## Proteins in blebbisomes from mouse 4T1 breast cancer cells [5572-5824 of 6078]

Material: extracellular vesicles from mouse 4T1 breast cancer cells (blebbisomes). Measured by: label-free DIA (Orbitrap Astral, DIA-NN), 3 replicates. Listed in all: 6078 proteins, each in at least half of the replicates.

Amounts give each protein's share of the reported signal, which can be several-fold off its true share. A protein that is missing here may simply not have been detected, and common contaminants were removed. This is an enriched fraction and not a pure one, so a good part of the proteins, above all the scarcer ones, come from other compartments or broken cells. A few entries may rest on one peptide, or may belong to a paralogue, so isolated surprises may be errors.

- Rgs3 [Q9DC04] | 4 ppm, known location: cytoplasm and cell membrane
- Ctu1 [Q99J10] | 4 ppm, known location: cytoplasm
- Stk4 [Q9JI11] | 4 ppm, known location: cytoplasm and nucleus
- Hfe [P70387] | 4 ppm, known location: cell membrane
- Hmbs [P22907] | 4 ppm, known location: cytoplasm and cytosol
- Rngtt [O55236] | 4 ppm, known location: nucleus
- Ehmt1 [Q5DW34] | 4 ppm, known location: nucleus and chromosome
- Hook1 [Q8BIL5] | 4 ppm, known location: cytoplasm and cytoskeleton
- Exoc6 [Q8R313] | 4 ppm, known location: cytoplasm and perinuclear region
- Zfand2b [Q91X58] | 3.9 ppm, known location: endoplasmic reticulum
- Pgr [Q00175] | 3.9 ppm, seen in 2 of 3, known location: nucleus and cytoplasm
- Nptx1 [Q62443] | 3.9 ppm, known location: secreted and cytoplasmic vesicle
- Scly [Q9JLI6] | 3.9 ppm, known location: cytoplasm and cytosol
- Btc [Q05928] | 3.9 ppm, seen in 2 of 3, known location: secreted and extracellular space
- Wwc2 [Q6NXJ0] | 3.9 ppm, known location: cytoplasm and cytosol
- Vasn [Q9CZT5] | 3.9 ppm, known location: membrane
- Rnf139 [Q7TMV1] | 3.9 ppm, known location: endoplasmic reticulum
- Psmg4 [P0C7N9] | 3.9 ppm
- Dgkz [Q80UP3] | 3.9 ppm, known location: nucleus and cytoplasm
- Thsd4 [Q3UTY6] | 3.9 ppm, known location: secreted and extracellular space
- Anpep [P97449] | 3.9 ppm, seen in 2 of 3, known location: cell membrane
- Ankib1 [Q6ZPS6] | 3.9 ppm
- Ric8b [Q80XE1] | 3.9 ppm, seen in 2 of 3, known location: cytoplasm and cell cortex
- Urgcp [Q5NCI0] | 3.9 ppm, known location: cytoplasm and nucleus
- Ensa [P60840] | 3.9 ppm, known location: cytoplasm
- Mavs [Q8VCF0] | 3.9 ppm, known location: mitochondrion and peroxisome
- Rad23a [P54726] | 3.9 ppm, known location: nucleus
- Obi1 [Q8K2Y0] | 3.9 ppm, known location: chromosome
- Tsc2 [Q61037] | 3.9 ppm, known location: lysosome and cytoplasm
- Haus5 [Q9D786] | 3.8 ppm, known location: cytoplasm and cytoskeleton
- Epb41l4a [P52963] | 3.8 ppm, known location: cytoplasm and cytoskeleton
- Sh3bp2 [Q06649] | 3.8 ppm, seen in 2 of 3
- Ifi211 [P0DOV1] | 3.8 ppm, known location: nucleus
- Myorg [Q69ZQ1] | 3.8 ppm, known location: nucleus and endoplasmic reticulum
- H1-0 [P10922] | 3.8 ppm, known location: nucleus and chromosome
- Tex2 [Q6ZPJ0] | 3.8 ppm, known location: endoplasmic reticulum and nucleus
- Med15 [Q924H2] | 3.8 ppm, seen in 2 of 3, known location: cytoplasm and nucleus
- Rex1bd [Q9CYZ6] | 3.8 ppm
- Dtx2 [Q8R3P2] | 3.8 ppm, known location: cytoplasm and nucleus
- Son [Q9QX47] | 3.8 ppm, known location: nucleus
- Mif4gd [Q3UBZ5] | 3.7 ppm, seen in 2 of 3, known location: cytoplasm and nucleus
- Miga1 [Q4QQM5] | 3.7 ppm, seen in 2 of 3, known location: mitochondrion
- Edem2 [Q8BJT9] | 3.7 ppm, known location: endoplasmic reticulum
- Hspbap1 [Q8BK58] | 3.7 ppm, known location: cytoplasm
- Tctn1 [Q8BZ64] | 3.7 ppm, seen in 2 of 3, known location: cytoplasm and cytoskeleton
- Rpp40 [Q8R1F9] | 3.7 ppm, seen in 2 of 3, known location: nucleus and nucleolus
- Sf3a2 [Q62203] | 3.7 ppm, known location: nucleus
- Casp1 [P29452] | 3.7 ppm, known location: cytoplasm and cell membrane
- Akap8 [Q9DBR0] | 3.7 ppm, known location: nucleus and nucleolus
- Spry1 [Q9QXV9] | 3.7 ppm, known location: cytoplasm and membrane
- Rbm26 [Q6NZN0] | 3.7 ppm
- Hexd [Q3U4H6] | 3.7 ppm, known location: cytoplasm and nucleus
- Slc2a9 [Q3T9X0] | 3.7 ppm, known location: basolateral cell membrane and apical cell membrane
- Pak6 [Q3ULB5] | 3.7 ppm, known location: cytoplasm and nucleus
- Zcchc10 [Q9CX48] | 3.7 ppm, seen in 2 of 3
- Khnyn [Q80U38] | 3.7 ppm
- Ctc1 [Q5SUQ9] | 3.7 ppm, seen in 2 of 3, known location: nucleus and chromosome
- Ints6 [Q6PCM2] | 3.7 ppm, known location: nucleus and chromosome
- Cdkn2c [Q60772] | 3.7 ppm, seen in 2 of 3
- Stxbp6 [Q8R3T5] | 3.6 ppm, known location: cytoplasm and membrane
- Ubap2 [Q91VX2] | 3.6 ppm, known location: nucleus and chromosome
- Nr2c2ap [Q3TV70] | 3.6 ppm, known location: nucleus
- Tut4 [B2RX14] | 3.6 ppm, seen in 2 of 3, known location: nucleus and cytoplasm
- Bacc1 [Q9DCT6] | 3.6 ppm, seen in 2 of 3, known location: nucleus
- Phc2 [Q9QWH1] | 3.6 ppm, known location: nucleus
- Cmbl [Q8R1G2] | 3.6 ppm, known location: cytoplasm and cytosol
- Cnksr3 [Q8BMA3] | 3.6 ppm, known location: cytoplasm and apical cell membrane
- Abhd14a [Q922Q6] | 3.6 ppm, known location: cytoplasm and membrane
- Mpp7 [Q8BVD5] | 3.6 ppm, known location: membrane and lateral cell membrane
- Polr1d [P97304] | 3.6 ppm, known location: nucleus and nucleolus
- Dipk2a [Q3USZ8] | 3.6 ppm, seen in 2 of 3, known location: Golgi and cytoplasmic vesicle
- Pxdc1 [Q8JZU6] | 3.6 ppm
- Dtnbp1 [Q91WZ8] | 3.6 ppm, known location: cytoplasm and cytoplasmic vesicle membrane
- Ciao3 [Q7TMW6] | 3.5 ppm
- Sh3yl1 [O08641] | 3.5 ppm
- Lrp12 [Q8BUJ9] | 3.5 ppm, known location: membrane and coated pit
- Nubp1 [Q9R060] | 3.5 ppm, seen in 2 of 3, known location: cytoplasm and nucleus
- Cacna1c [Q01815] | 3.5 ppm, known location: cell membrane and sarcolemma
- Perp [Q9JK95] | 3.5 ppm, known location: cell junction and desmosome
- Trmt1l [A2RSY6] | 3.5 ppm, known location: nucleus and nucleolus
- Akr1c13 [Q8VC28] | 3.5 ppm
- Prmt6 [Q6NZB1] | 3.5 ppm, seen in 2 of 3, known location: nucleus
- Mmp10 [O55123] | 3.5 ppm, seen in 2 of 3, known location: secreted and extracellular space
- Gripap1 [Q8VD04] | 3.5 ppm, seen in 2 of 3, known location: early endosome membrane and recycling endosome membrane
- Abhd17c [Q8VCV1] | 3.5 ppm, known location: recycling endosome membrane and cell projection
- Ctcf [Q61164] | 3.5 ppm, known location: nucleus and nucleoplasm
- Homer1 [Q9Z2Y3] | 3.5 ppm, known location: cytoplasm and postsynaptic density
- Fbxo45 [Q8K3B1] | 3.5 ppm, known location: secreted and postsynaptic cell membrane
- Strbp [Q91WM1] | 3.5 ppm, seen in 2 of 3, known location: cytoplasm and cytoskeleton
- Syngr3 [Q8R191] | 3.5 ppm, seen in 2 of 3, known location: cytoplasmic vesicle and secretory vesicle
- Pop4 [Q9CR08] | 3.5 ppm, known location: nucleus and nucleolus
- Tmbim1 [Q8BJZ3] | 3.5 ppm, seen in 2 of 3, known location: membrane and lysosome
- Dis3l [Q8C0S1] | 3.5 ppm, known location: cytoplasm
- Stard4 [Q99JV5] | 3.5 ppm, seen in 2 of 3
- Gid4 [Q9CPY6] | 3.5 ppm
- Atp2a1 [Q8R429] | 3.5 ppm, known location: endoplasmic reticulum and sarcoplasmic reticulum membrane
- Trmt44 [Q9D2Q2] | 3.5 ppm, known location: cytoplasm
- Srebf2 [Q3U1N2] | 3.4 ppm, known location: endoplasmic reticulum and Golgi
- Dtx3l [Q3UIR3] | 3.4 ppm, known location: cytoplasm and nucleus
- Phlpp1 [Q8CHE4] | 3.4 ppm, seen in 2 of 3, known location: cytoplasm and membrane
- Klhl42 [Q8BFQ9] | 3.4 ppm, known location: cytoplasm and cytoskeleton
- Snx33 [Q4VAA7] | 3.4 ppm, known location: cytoplasm and cytosol
- Tm7sf2 [Q71KT5] | 3.4 ppm, seen in 2 of 3, known location: endoplasmic reticulum and microsome membrane
- Cbx5 [Q61686] | 3.4 ppm, known location: nucleus and chromosome
- Fam120c [Q8C3F2] | 3.4 ppm
- Szt2 [A2A9C3] | 3.4 ppm, seen in 2 of 3, known location: lysosome and peroxisome
- Rrp1b [Q91YK2] | 3.4 ppm, seen in 2 of 3, known location: nucleus and nucleolus
- Sin3a [Q60520] | 3.4 ppm, known location: nucleus and nucleolus
- Slc38a9 [Q8BGD6] | 3.4 ppm, known location: lysosome and late endosome membrane
- Pclaf [Q9CQX4] | 3.4 ppm, known location: nucleus and cytoplasm
- Ccdc120 [A2AEV7] | 3.4 ppm, seen in 2 of 3, known location: cytoplasm and cytoskeleton
- Ate1 [Q9Z2A5] | 3.4 ppm, seen in 2 of 3, known location: nucleus and cytoplasm
- Ltbr [P50284] | 3.4 ppm, seen in 2 of 3, known location: membrane
- Dgkd [E9PUQ8] | 3.4 ppm, known location: cell membrane and membrane
- Ddx31 [Q6NZQ2] | 3.4 ppm, known location: nucleus and nucleolus
- Dnajc1 [Q61712] | 3.4 ppm, seen in 2 of 3, known location: endoplasmic reticulum and nucleus
- Arsg [Q3TYD4] | 3.4 ppm, known location: lysosome
- Odc1 [P00860] | 3.4 ppm
- Fhip1b [Q3U2I3] | 3.4 ppm
- Nup35 [Q8R4R6] | 3.4 ppm, known location: nucleus and nuclear pore complex
- Ahctf1 [Q8CJF7] | 3.4 ppm, known location: chromosome and centromere
- Rab28 [Q99KL7] | 3.3 ppm, seen in 2 of 3, known location: cell membrane and cytoplasm
- Agfg2 [Q80WC7] | 3.3 ppm
- Ints8 [Q80V86] | 3.3 ppm, known location: nucleus and chromosome
- Psen2 [Q61144] | 3.3 ppm, known location: endoplasmic reticulum and Golgi
- Pgm5 [Q8BZF8] | 3.3 ppm, seen in 2 of 3, known location: cell junction and adherens junction
- Srrm1 [Q52KI8] | 3.3 ppm, known location: nucleus
- Stx16 [Q8BVI5] | 3.3 ppm, known location: Golgi
- Haus7 [Q8BKT8] | 3.3 ppm, known location: cytoplasm and cytoskeleton
- Nt5dc1 [Q8C5P5] | 3.3 ppm, seen in 2 of 3
- Nup153 [E9Q3G8] | 3.3 ppm, known location: nucleus and nuclear pore complex
- Inpp5b [Q8K337] | 3.3 ppm, known location: cytoplasm and cytosol
- Adgrl1 [Q80TR1] | 3.3 ppm, known location: cell membrane and cell projection
- Steap4 [Q923B6] | 3.3 ppm, seen in 2 of 3, known location: cell membrane and Golgi
- Peli1 [Q8C669] | 3.3 ppm, known location: chromosome
- Fau [P62862] | 3.3 ppm, known location: nucleus and cytoplasm
- Fkbp15 [Q6P9Q6] | 3.3 ppm, known location: cytoplasm and cell projection
- Ilkap [Q8R0F6] | 3.2 ppm, seen in 2 of 3, known location: cytoplasm
- Ift140 [E9PY46] | 3.2 ppm, seen in 2 of 3, known location: cytoplasm and cytoskeleton
- Luc7l [Q9CYI4] | 3.2 ppm
- Tmem184c [Q3TPR7] | 3.2 ppm, seen in 2 of 3, known location: membrane
- Sart1 [Q9Z315] | 3.2 ppm, known location: nucleus
- Spag5 [Q7TME2] | 3.2 ppm, seen in 2 of 3, known location: cytoplasm and cytoskeleton
- Spry2 [Q9QXV8] | 3.2 ppm, known location: cytoplasm and cytoskeleton
- Masp1 [P98064] | 3.2 ppm, known location: secreted
- Ireb2 [Q811J3] | 3.2 ppm, known location: cytoplasm
- Dnajc17 [Q91WT4] | 3.2 ppm, known location: cytoplasm and nucleus
- Lpcat2 [Q8BYI6] | 3.2 ppm, seen in 2 of 3, known location: endoplasmic reticulum and Golgi
- Fam76b [Q80XP8] | 3.2 ppm, known location: nucleus
- Ankrd40 [Q5SUE8] | 3.2 ppm
- Hemk2 [Q6SKR2] | 3.2 ppm, seen in 2 of 3, known location: nucleus
- Madd [Q80U28] | 3.1 ppm, seen in 2 of 3, known location: cell membrane and cytoplasm
- Tlr6 [Q9EPW9] | 3.1 ppm, known location: cell membrane and cytoplasmic vesicle
- Rnf7 [Q9WTZ1] | 3.1 ppm, known location: cytoplasm and nucleus
- Tuft1 [O08970] | 3.1 ppm, known location: secreted
- Rbm34 [Q8C5L7] | 3.1 ppm, known location: nucleus and nucleolus
- Naa16 [Q9DBB4] | 3.1 ppm
- Fbxo30 [Q8BJL1] | 3.1 ppm
- Slc30a6 [Q8BJM5] | 3.1 ppm, known location: Golgi
- Cd109 [Q8R422] | 3.1 ppm, known location: cell membrane
- Haus2 [Q9CQS9] | 3.1 ppm, seen in 2 of 3, known location: cytoplasm and cytoskeleton
- Nfyb [P63139] | 3.1 ppm, seen in 2 of 3, known location: nucleus
- Lancl3 [Q8CD19] | 3.1 ppm
- Dsc2 [P55292] | 3.1 ppm, seen in 2 of 3, known location: cell membrane and cell junction
- Prelid3b [Q9CYY7] | 3.1 ppm, seen in 2 of 3
- Gtf2a2 [Q80ZM7] | 3.1 ppm, known location: nucleus
- Pear1 [Q8VIK5] | 3.1 ppm, seen in 2 of 3, known location: cell membrane and cell projection
- Hhip [Q7TN16] | 3.1 ppm, known location: cell membrane and secreted
- Plekhf1 [Q3TB82] | 3 ppm, known location: nucleus and cytoplasm
- Syt7 [Q9R0N7] | 3 ppm, known location: cell membrane and presynaptic cell membrane
- Kyat3 [Q71RI9] | 3 ppm
- Sh3d19 [Q91X43] | 3 ppm, known location: cytoplasm
- Gdpd2 [Q9ESM6] | 3 ppm, seen in 2 of 3, known location: cell membrane and cytoplasm
- Spg11 [Q3UHA3] | 3 ppm, known location: cytoplasm and cytosol
- Adgra3 [Q7TT36] | 3 ppm, known location: membrane
- Kyat1 [Q8BTY1] | 3 ppm, seen in 2 of 3, known location: cytoplasm and cytosol
- Cx3cl1 [O35188] | 3 ppm, known location: cell membrane and secreted
- Ep400 [Q8CHI8] | 3 ppm, known location: nucleus
- Il23a [Q9EQ14] | 3 ppm, seen in 2 of 3, known location: secreted
- Maea [Q4VC33] | 3 ppm, known location: cytoplasm and nucleus
- Xiap [Q60989] | 3 ppm, known location: cytoplasm and nucleus
- Prss12 [O08762] | 3 ppm, known location: secreted
- Med1 [Q925J9] | 3 ppm, known location: nucleus
- Pfkfb4 [Q6DTY7] | 3 ppm
- Stag1 [Q9D3E6] | 2.9 ppm, seen in 2 of 3, known location: nucleus and chromosome
- Col6a2 [Q02788] | 2.9 ppm, seen in 2 of 3, known location: secreted and extracellular space
- Golga2 [Q921M4] | 2.9 ppm, seen in 2 of 3, known location: Golgi and endoplasmic reticulum
- Haus1 [Q8BHX1] | 2.9 ppm, known location: cytoplasm and cytoskeleton
- Akap7 [Q7TN79] | 2.9 ppm, known location: nucleus and cytoplasm
- Brd3 [Q8K2F0] | 2.9 ppm, known location: nucleus and chromosome
- Znf330 [Q922H9] | 2.9 ppm, known location: nucleus and nucleolus
- Trip4 [Q9QXN3] | 2.9 ppm, known location: nucleus and cytoplasm
- H2-T23 [P06339] | 2.9 ppm, known location: membrane
- Lmln [Q8BMN4] | 2.9 ppm, known location: cytoplasm and lipid droplet
- Acsl6 [Q91WC3] | 2.9 ppm, seen in 2 of 3, known location: mitochondrion and peroxisome
- Wdr37 [Q8CBE3] | 2.9 ppm, seen in 2 of 3, known location: cytoplasm and nucleus
- Rab30 [Q923S9] | 2.9 ppm, seen in 2 of 3, known location: membrane and Golgi
- Gpr180 [Q8BPS4] | 2.9 ppm, known location: membrane
- Wdr7 [Q920I9] | 2.9 ppm
- Helb [Q6NVF4] | 2.9 ppm, seen in 2 of 3, known location: nucleus and cytoplasm
- Srxn1 [Q9D975] | 2.9 ppm, known location: cytoplasm
- Ap5z1 [Q3U829] | 2.9 ppm, known location: cytoplasm and nucleus
- Pank3 [Q8R2W9] | 2.9 ppm, known location: cytoplasm
- Akr1e2 [Q9DCT1] | 2.8 ppm, seen in 2 of 3, known location: cytoplasm
- Fbxl8 [Q8CIG9] | 2.8 ppm, seen in 2 of 3
- Sema7a [Q9QUR8] | 2.8 ppm, seen in 2 of 3, known location: cell membrane
- Gstm1 [P10649] | 2.8 ppm, known location: cytoplasm
- Snx16 [Q8C080] | 2.8 ppm, known location: early endosome membrane and late endosome membrane
- Wdr35 [Q8BND3] | 2.8 ppm, seen in 2 of 3, known location: cytoplasm and cytoskeleton
- Tjp3 [Q9QXY1] | 2.8 ppm, known location: cell membrane and cell junction
- Tgfbrap1 [Q3UR70] | 2.8 ppm, seen in 2 of 3, known location: cytoplasm and early endosome
- Mfsd3 [Q5U419] | 2.8 ppm, seen in 2 of 3, known location: membrane
- Use1 [Q9CQ56] | 2.8 ppm, known location: endoplasmic reticulum
- Fermt3 [Q8K1B8] | 2.8 ppm, known location: cell projection and podosome
- Ddx50 [Q99MJ9] | 2.8 ppm, seen in 2 of 3, known location: nucleus and nucleolus
- Cpped1 [Q8BFS6] | 2.8 ppm, known location: cytoplasm
- Ubl7 [Q91W67] | 2.8 ppm
- Hdgfl2 [Q3UMU9] | 2.8 ppm, known location: cytoplasm and nucleus
- Nprl3 [Q8VIJ8] | 2.8 ppm, seen in 2 of 3, known location: lysosome
- Gfpt2 [Q9Z2Z9] | 2.8 ppm
- Tpmt [O55060] | 2.7 ppm, seen in 2 of 3, known location: cytoplasm
- Aftph [Q80WT5] | 2.7 ppm, seen in 2 of 3, known location: cytoplasm and perinuclear region
- Tktl1 [Q99MX0] | 2.7 ppm, seen in 2 of 3, known location: cytoplasm
- Nkiras2 [Q9CR56] | 2.7 ppm, seen in 2 of 3, known location: cytoplasm
- Fchsd2 [Q3USJ8] | 2.7 ppm, seen in 2 of 3, known location: cytoplasm and cell junction
- Ifi203 [O35368] | 2.7 ppm, seen in 2 of 3, known location: nucleus
- Fbf1 [A2A870] | 2.7 ppm, known location: cytoplasm and cytoskeleton
- Zfyve19 [Q9DAZ9] | 2.7 ppm, seen in 2 of 3, known location: cytoplasm and cytoskeleton
- Elp5 [Q99L85] | 2.7 ppm, known location: nucleus and cytoplasm
- Gtf3c5 [Q8R2T8] | 2.7 ppm, known location: nucleus
- Apip [Q9WVQ5] | 2.7 ppm, known location: cytoplasm
- Nfic [P70255] | 2.7 ppm, known location: nucleus
- Pgghg [Q8BP56] | 2.7 ppm, seen in 2 of 3
- Spn [P15702] | 2.7 ppm, seen in 2 of 3, known location: membrane and cell projection
- Setdb1 [O88974] | 2.7 ppm, known location: nucleus and chromosome
- Card10 [P58660] | 2.6 ppm
- Polr2l [P62876] | 2.6 ppm, known location: nucleus and nucleolus
- Jpt1 [P97825] | 2.6 ppm, seen in 2 of 3, known location: nucleus and cytoplasm
- Rab17 [P35292] | 2.6 ppm, known location: recycling endosome membrane and melanosome
- Slc25a35 [Q5SWT3] | 2.6 ppm, known location: mitochondrion
- H2ac20 [Q64523] | 2.6 ppm, known location: nucleus and chromosome
- Smc5 [Q8CG46] | 2.6 ppm, known location: nucleus and chromosome
- Mta3 [Q924K8] | 2.6 ppm, seen in 2 of 3, known location: nucleus and cytoplasm
- Cetn2 [Q9R1K9] | 2.6 ppm, known location: cytoplasm and cytoskeleton
- Tbl1xr1 [Q8BHJ5] | 2.6 ppm, known location: nucleus
- Polr1f [Q78WZ7] | 2.6 ppm, seen in 2 of 3, known location: nucleus and nucleolus
- Tspan2 [Q922J6] | 2.6 ppm, known location: membrane
- Espl1 [P60330] | 2.6 ppm, known location: cytoplasm and nucleus
- Arrb1 [Q8BWG8] | 2.6 ppm, seen in 2 of 3, known location: cytoplasm and nucleus
- Tigar [Q8BZA9] | 2.5 ppm, seen in 2 of 3, known location: cytoplasm and nucleus
- Ppig [A2AR02] | 2.5 ppm, seen in 2 of 3, known location: nucleus
- Gatad2b [Q8VHR5] | 2.5 ppm, known location: nucleus and chromosome
- Kptn [Q8VCX6] | 2.5 ppm, seen in 2 of 3, known location: lysosome and cell projection